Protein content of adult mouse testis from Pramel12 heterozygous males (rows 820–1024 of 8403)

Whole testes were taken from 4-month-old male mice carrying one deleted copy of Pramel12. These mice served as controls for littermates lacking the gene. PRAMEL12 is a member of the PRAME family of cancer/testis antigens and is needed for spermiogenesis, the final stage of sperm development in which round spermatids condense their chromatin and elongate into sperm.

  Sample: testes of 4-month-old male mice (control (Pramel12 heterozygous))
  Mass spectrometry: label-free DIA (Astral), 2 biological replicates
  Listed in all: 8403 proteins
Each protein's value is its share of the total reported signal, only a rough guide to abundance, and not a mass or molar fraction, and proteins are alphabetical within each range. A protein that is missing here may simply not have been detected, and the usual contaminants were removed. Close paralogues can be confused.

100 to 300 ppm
  Aars1
  Abce1
  Acaa2
  Acadm
  Acads
  Acly
  Actr2
  Adprh
  Adsl
  Aimp1
  Aldh1l1
  Allc
  Anp32a
  Anxa6
  Ap1b1
  Ap1m1
  Atp5mk
  Atxn10
  Atxn2l
  Banf1
  Banf2
  Bola2
  Bpnt1
  Btf3l4
  Bub3
  Bzw1
  C3
  Calr3
  Capza1
  Cbr1
  Ccdc61
  Cdv3
  Clta
  Cmpk1
  Col12a1
  Copa
  Cops3
  Cops4
  Cops6
  Cops8
  Crabp1
  Crisp2
  Cul3
  Cutc
  Cyb5a
  Cyp11a1
  Cyrib
  Decr1
  Dhx15
  Dkkl1
  Dnaaf1
  Dnajb3
  Dnm2
  Dpp3
  Dpysl5
  Dtymk
  Dync2h1
  Edc4
  Ehd1
  Eif3c
  Eif3e
  Eif3f
  Eif4a3
  Eif4h
  Epb41l3
  Eprs1
  Ero1b
  Etfa
  Etfb
  Etfdh
  Fam135b
  Fau
  Fdxr
  Fga
  Fsip2
  Gart
  Gatb
  Gfpt1
  Glb1l
  Gng12
  Gpd2
  Gps1
  Hnrnpul1
  Iars1
  Idh3a
  Isoc2a
  Kars1
  Khsrp
  Lamp1
  Lmnb1
  Lpcat3
  Lpp
  Lrrc34
  Lrrc59
  Lsm12
  Lta4h
  Lyzl6
  Mea1
  Ment
  Mtpn
  Mydgf
  Myl6
  Naa15
  Nampt
  Nans
  Napa
  Nars1
  Nln
  Nmt2
  Npl
  Nploc4
  Ogn
  Ola1
  Paics
  Pbk
  Pcna
  Pdhx
  Pdia5
  Pfn2
  Phgdh
  Pld3
  Ppm1b
  Ppp1cb
  Ppp6r3
  Prkar2a
  Prm3
  Prmt1
  Prpf8
  Psmd1
  Psmd12
  Psmd6
  Psme1
  Psmg1
  Pzp
  Qdpr
  Rab10
  Rad23b
  Ralb
  Ranbp17
  Rars1
  Rbm39
  Rbm8a
  Rdx
  Rpl15
  Rpl26
  Rpl27
  Rpl3
  Rpl31
  Rpl36
  Rpl7a
  Rtn3
  S100a6
  Samm50
  Sarnp
  Saysd1
  Sbds
  Sdf2l1
  Sdhd
  Septin7
  Serbp1
  Serpina1e
  Sh3d21
  Shmt1
  Slc16a7
  Snrpa1
  Snrpg
  Snx27
  Spaca3
  Spata33
  Spcs3
  Spesp1
  SPMIP6
  Srsf9
  Ssna1
  Stk31
  Stk39
  Stom
  Strap
  Syncrip
  Tbc1d21
  Tdrd1
  Tdrd7
  Tdrkh
  Tekt5
  Tmed4
  Tmem126a
  Tnp2
  Trappc3
  Trim36
  Tst
  Txndc12
  U2af1
  U2surp
  Ubqln1
  Ubxn2b
  Ufd1
  Ugt1a7
  Usp9x
  Vcl
  Wdr1
  Wdr35
  Ybx1
  Ykt6
  Zmynd10
  Zyx